## PI 19:1_18:1

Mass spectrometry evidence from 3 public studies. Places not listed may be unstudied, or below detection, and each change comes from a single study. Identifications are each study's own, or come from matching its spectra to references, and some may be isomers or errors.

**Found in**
A375 cells (Homo sapiens)	1 study
MIA PaCa-2 cells (Homo sapiens)	1 study
RCC4 cells (Homo sapiens)	1 study

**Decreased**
human A375 melanoma cells; vemurafenib-resistant vs parental: 3.5× (n=4)